**ARIH1 E3 ubiquitin-protein ligase ARIH1, Homo sapiens (entries 1 to 201 of 603)**

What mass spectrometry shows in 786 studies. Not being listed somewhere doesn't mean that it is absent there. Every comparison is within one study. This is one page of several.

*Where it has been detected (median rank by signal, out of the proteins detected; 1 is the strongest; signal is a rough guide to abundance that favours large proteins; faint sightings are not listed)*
KBM-7 cells  #1200 of 7500 (1 study)
MRC-5 cells (Homo sapiens with Simian adenovirus Y25 with Severe acute respiratory syndrome coronavirus 2)  #1100 of 5900 (1 study)
urothelial cells  #1200 of 7500 (1 study)
urothelial cells (Homo sapiens with BK polyomavirus)  #1200 of 7500 (1 study)
MRC-5 cells  #1100 of 5900 (1 study)
LM2 cells  #1200 of 7400 (1 study)
A549 cells (Homo sapiens with Simian adenovirus Y25 with Severe acute respiratory syndrome coronavirus 2)  #1200 of 6400 (1 study)
K029A cells  #1200 of 6600 (1 study)
NIH:OVCAR-3 cells  #1100 of 4900 (1 study)
2-cell embryo  #1300 of 6100 (1 study)
Merkel cell carcinoma xenograft tumor (Homo sapiens with Mus musculus)  #1700 of 11000 (1 study)
KMS-34 cells  #1200 of 4700 (1 study)
MEL202 R625G-DEG cells  #1600 of 7900 (1 study)
cervical squamous cell carcinoma cells  #1400 of 6300 (1 study)
fibroblasts (Homo sapiens with Murine respirovirus)  #1500 of 7300 (1 study)
brain organoids (Homo sapiens with Oropouche virus)  #1300 of 5200 (1 study)
left ventricle myocardium  #970 of 2800 (1 study)
NCI-H929 cells  #1700 of 8500 (1 study)
cancer cell lines  #1600 of 6900 (2 studies, 580 to 2600)
HEK293A cells  #1300 of 4400 (1 study)
lentoid bodies  #1800 of 8700 (1 study)
SNU-C5 cells (Homo sapiens with Escherichia coli)  #1800 of 9100 (1 study)
JJN-3 cells  #1800 of 8400 (1 study)
RPMI-8226 cells  #1500 of 6200 (2 studies, 970 to 2100)
A549-hACE2 cells (Homo sapiens with Severe acute respiratory syndrome coronavirus 2)  #1600 of 6700 (1 study)
HCCLM3 cells  #1500 of 5800 (1 study)
A-498 cells  #1700 of 7400 (1 study)
TEX cells  #1700 of 6800 (1 study)
RPE1 cells  #1400 of 5100 (2 studies, 1000 to 1900)
CD4+CCR6+ T cells  #1400 of 5000 (1 study)
A549-hACE2 cells  #1700 of 6700 (1 study)
IGROV1 cells  #1500 of 5200 (1 study)
SiHa cells (Homo sapiens with Human papillomavirus type 16)  #1300 of 3900 (1 study)
memory T cells  #1600 of 5500 (1 study)
SNU-423 cells  #1700 of 6600 (1 study)
lymphoma cell lines  #2000 of 9100 (1 study)
fibroblasts  #1800 of 6800 (5 studies, 1500 to 4400)
SNU-C5 cells  #1900 of 8000 (1 study)
telencephalic organoids  #1700 of 5900 (1 study)
testis  #1700 of 5700 (1 study)
skeletal muscle  #1500 of 4700 (3 studies, 580 to 2700)
QBI-293 cells  #1900 of 7000 (1 study)
iPSC-derived neural cells  #2000 of 8300 (1 study)
iPSC-derived myoblasts  #1700 of 5700 (1 study)
fibroblasts (Homo sapiens with Human betaherpesvirus 5)  #1900 of 6900 (1 study)
double-positive cells  #1700 of 5800 (1 study)
T2 cells  #1600 of 4700 (1 study)
naive T cells  #1700 of 5400 (1 study)
293T cells (Homo sapiens with Severe acute respiratory syndrome coronavirus 2)  #2000 of 7600 (1 study)
differentiated neural progenitor cells  #1800 of 5900 (1 study)
renal proximal tubular epithelial cells  #2000 of 7500 (1 study)
iPSC-derived neuronal cells  #2000 of 7600 (1 study)
iPSC-derived retinal pigment epithelium  #2000 of 7600 (1 study)
glioblastoma cells  #2200 of 8700 (2 studies, 1900 to 2500)
LM3 cells  #1700 of 5300 (1 study)
NALM-6 cells  #2100 of 8100 (1 study)
embryoid bodies  #2000 of 7200 (1 study)
midbrain organoids  #1900 of 6300 (1 study)
osteoblasts  #2000 of 7100 (1 study)
neurons  #1800 of 5800 (1 study)
mesangial cells  #2000 of 6800 (1 study)
kidney tubular epithelial cells  #2300 of 9200 (1 study)
placenta barrier model  #2000 of 7000 (1 study)
renal proximal tubular epithelial cells (Homo sapiens with BK polyomavirus)  #2100 of 7500 (1 study)
HFFF-TERT fibroblasts  #2000 of 6900 (2 studies, 1600 to 2400)
HFFF-TERT fibroblasts (Homo sapiens with Vaccinia virus)  #2000 of 6900 (2 studies, 1600 to 2400)
U1 cells (Homo sapiens with Human immunodeficiency virus 1)  #2000 of 6400 (1 study)
MCF7 and T47D cells  #2100 of 7400 (1 study)
293T cells  #1800 of 5400 (2 studies, 1600 to 2000)
GAMG cells  #2100 of 7000 (2 studies, 2000 to 2200)
hTERT RPE-1 cells  #2100 of 7100 (3 studies, 1700 to 2400)
synovial membrane  #2100 of 7000 (1 study)
D283 Med cells  #2400 of 9600 (1 study)
Ewing sarcoma cells  #2100 of 7300 (1 study)
mature monocyte-derived dendritic cells (Homo sapiens with human herpesvirus 1)  #1500 of 3800 (1 study)
HAP1 cells  #2100 of 7100 (11 studies, middle half 1900 to 2600)
ovarian clear cell carcinoma cells  #2000 of 6100 (1 study)
AsPC-1 cells  #2100 of 6700 (1 study)
low-grade serous ovarian cancer cells  #1500 of 3400 (1 study)
foreskin fibroblasts  #2200 of 7200 (1 study)
medulloblastoma  #2300 of 7700 (2 studies, 1200 to 3300)
MOLT-4 cells  #1900 of 5600 (2 studies, 1900 to 2000)
skeletal muscle fibers  #1200 of 2200 (2 studies, 1100 to 1300)
RC-K8 cells  #2300 of 7800 (1 study)
white matter  #2100 of 6900 (1 study)
A673 cells  #2000 of 5900 (2 studies, 1800 to 2200)
mature monocyte-derived dendritic cells  #1600 of 3800 (1 study)
Panc 10.05 cells  #1900 of 5500 (1 study)
imBMEP-A cells  #1500 of 3500 (1 study)
ES-2 cells  #1800 of 4800 (1 study)
KARPAS-45 cells  #1500 of 3400 (1 study)
anus  #1300 of 2600 (1 study)
giant cell tumor of bone cells  #2200 of 7000 (1 study)
OCI-Ly1 cells  #2300 of 7900 (1 study)
LPS141 cells  #2100 of 6600 (1 study)
NB1 cells  #2400 of 8300 (2 studies, 1900 to 2900)
U-87 MG cells  #2300 of 7400 (3 studies, 690 to 3500)
bronchial epithelial cells (Homo sapiens with Severe acute respiratory syndrome coronavirus 2)  #1900 of 5400 (1 study)
SK-OV-3 cells  #1900 of 4800 (3 studies, 1700 to 3200)
BT-20 cells  #2400 of 8100 (1 study)
NT2-D1 cells  #1900 of 4800 (1 study)
Huh7 cells (Homo sapiens with Severe acute respiratory syndrome coronavirus 2)  #2100 of 5900 (2 studies, 1500 to 2600)
ALL-SIL cells  #1600 of 3300 (1 study)
HPB-ALL cells  #1500 of 3200 (1 study)
glioma stem cells  #2300 of 7000 (3 studies, 2100 to 2700)
LOUCY cells  #1600 of 3600 (1 study)
dermal microvascular endothelial cells  #2200 of 6500 (1 study)
HLE-B3 cells  #1900 of 4600 (1 study)
osteosarcoma cells  #2300 of 7100 (1 study)
Hep3B2.1-7 cells  #2200 of 6600 (1 study)
bronchial epithelial cells  #2000 of 5500 (1 study)
trophoblast stem cells  #2000 of 5200 (2 studies, 1700 to 2200)
HCT116 cells  #2100 of 5700 (29 studies, middle half 1900 to 2300)
GSC456 glioblastoma stem cells  #2300 of 7000 (1 study)
KM12C cells  #2300 of 6800 (1 study)
SW620 cells  #2300 of 6700 (4 studies, 2000 to 2900)
sperm  #2000 of 5000 (4 studies, 1500 to 2500)
U937 cells  #2000 of 5400 (6 studies, 1600 to 2400)
CaOV3 cells  #2000 of 5000 (1 study)
1BR3-hTERT cells  #2400 of 7400 (1 study)
bronchial epithelial cells (Homo sapiens with Severe acute respiratory syndrome-related coronavirus)  #2100 of 5400 (1 study)
monocyte-derived mature dendritic cells (Homo sapiens with Human alphaherpesvirus 1)  #1700 of 3900 (1 study)
B-ALL cells  #1200 of 1800 (1 study)
stem cell-derived cardiomyocyte aggregates  #1800 of 4000 (1 study)
HEK293 cells  #2300 of 6400 (41 studies, middle half 2000 to 2900)
NCI-H1568 cells  #2400 of 7200 (1 study)
MNT-1 cells  #2100 of 5800 (2 studies, 1700 to 2600)
aortic smooth muscle cells  #2100 of 5300 (1 study)
cultured cancer cells  #2600 of 8300 (1 study)
SK-MEL-28 cells  #3000 of 11000 (1 study)
retinal pigment epithelium  #2400 of 7100 (1 study)
EA.hy926 cells  #2500 of 7900 (2 studies, 2200 to 2900)
RKO cells  #2200 of 5900 (7 studies, 1300 to 3200)
left atrium  #2100 of 5300 (1 study)
liver endothelial cells  #2600 of 8400 (1 study)
bone marrow plasma cells  #2000 of 4900 (2 studies, 1800 to 2300)
monocyte-derived mature dendritic cells  #1800 of 3900 (1 study)
SCC13 cells  #1900 of 4400 (1 study)
blood outgrowth endothelial cells  #2600 of 8300 (1 study)
THP-1 macrophages (Homo sapiens with Vaccinia virus)  #2500 of 7200 (1 study)
tonsil  #1700 of 3600 (2 studies, 1100 to 2400)
OVCAR-8 cells  #2300 of 6300 (2 studies, 1800 to 2900)
lung endothelial cells  #2700 of 8500 (1 study)
SK-MEL-147 cells  #2600 of 8000 (1 study)
dermal fibroblasts  #2200 of 5700 (6 studies, 1000 to 3300)
articular chondrocytes  #2500 of 7200 (1 study)
mammary epithelial and breast cancer cell lines  #1900 of 4300 (1 study)
bone marrow mesenchymal stem cells  #2500 of 7100 (1 study)
HaCaT cells  #2500 of 7100 (4 studies, 2100 to 3600)
LS180 cells  #3100 of 11000 (1 study)
U251 cells  #2400 of 6600 (2 studies, 2000 to 2800)
A431/CCKBR cells  #1700 of 3500 (1 study)
HFFF-TERT fibroblasts (Homo sapiens with Human betaherpesvirus 5)  #2500 of 7000 (2 studies, 1500 to 3500)
cancer-associated fibroblasts  #2400 of 6700 (2 studies, 2400 to 2500)
Jurkat cells  #2400 of 6500 (13 studies, middle half 1700 to 2700)
ARPE-19 cells  #2700 of 8300 (1 study)
monocyte-derived mature dendritic cells (Homo sapiens with Human alphaherpesvirus 2)  #1900 of 3900 (1 study)
fibroblasts (Homo sapiens with human cytomegalovirus)  #2400 of 6600 (1 study)
synovial fibroblasts  #2300 of 6000 (1 study)
TIG-3 cells  #2400 of 6700 (1 study)
pancreatic duct-like organoids  #2100 of 5000 (2 studies, 1700 to 2600)
liver sinusoidal endothelial cells  #2500 of 6800 (1 study)
cerebral organoids  #2500 of 6800 (5 studies, 2100 to 3000)
cardiac endothelial cells  #2800 of 8400 (1 study)
A549 cells (Homo sapiens with Influenza B virus)  #2200 of 5300 (1 study)
Huh7 cells  #2600 of 7400 (8 studies, middle half 2400 to 2800)
HFFF2 cells  #2500 of 6700 (1 study)
kidney endothelial cells  #2800 of 8500 (1 study)
lung microvascular endothelial cells  #2100 of 4600 (1 study)
brain endothelial cells  #2800 of 8500 (1 study)
heart left ventricle  #2500 of 6800 (2 studies, 1800 to 3200)
P12-ICHIKAWA cells  #1800 of 3300 (1 study)
colorectal tumor  #3100 of 10000 (1 study)
Flp-In 293 cells  #2700 of 7700 (1 study)
HEK293 Flp-In cells  #2800 of 8400 (1 study)
gingival fibroblasts (Homo sapiens with Human alphaherpesvirus 1)  #2200 of 5200 (1 study)
HL-60 cells  #2300 of 5500 (4 studies, 2100 to 3000)
HEK293T cells (Homo sapiens with Severe acute respiratory syndrome coronavirus 2)  #2200 of 5200 (1 study)
Huh7 cells (Homo sapiens with MERS coronavirus)  #2600 of 6900 (1 study)
bone marrow mesenchymal stromal cells  #2400 of 5800 (1 study)
blastocyst  #2300 of 5800 (1 study)
A549 cells  #2500 of 6500 (24 studies, middle half 2100 to 2900)
EOL-1 cells  #2400 of 5900 (1 study)
JeKo-1 cells  #2300 of 5500 (1 study)
HEK293T cells  #2300 of 5700 (37 studies, middle half 2100 to 2900)
A549-ACE2 cells  #2400 of 5700 (3 studies, 2300 to 4000)
WM239A cells  #2600 of 7200 (1 study)
HSB-2 cells  #1800 of 3300 (1 study)
cartilage chondrocytes  #1700 of 3100 (1 study)
Caco-2 cells  #2400 of 6000 (4 studies, 180 to 2900)
UT-7 cells  #2400 of 5900 (1 study)
KGN cells  #2100 of 4600 (2 studies, 2000 to 2200)
A375 cells  #2400 of 6100 (11 studies, middle half 2400 to 3200)
H4 cells  #2300 of 5100 (1 study)
germinal vesicle oocytes  #2500 of 6000 (1 study)
A549-ACE2 cells (Homo sapiens with Severe acute respiratory syndrome-related coronavirus)  #2400 of 5700 (1 study)
organotypic epidermis  #2600 of 6700 (1 study)
A549-ACE2 cells (Homo sapiens with Severe acute respiratory syndrome coronavirus 2)  #2400 of 5700 (3 studies, 2300 to 3700)
THP-1 macrophages  #2400 of 5500 (7 studies, 1500 to 3400)
HPNE cells  #2300 of 4900 (1 study)
PEER cells  #1900 of 3400 (1 study)